Glycogen debranching enzyme (EGM_00868), Macaca fascicularis [G7NV22]

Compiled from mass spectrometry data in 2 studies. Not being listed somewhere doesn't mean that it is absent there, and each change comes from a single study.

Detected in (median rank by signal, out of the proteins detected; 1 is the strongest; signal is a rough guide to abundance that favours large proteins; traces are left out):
• liver — rank 190 of 4300 (1 study)
• spinal cord — rank 550 of 5200 (1 study)
• cerebral cortex — rank 660 of 5300 (1 study)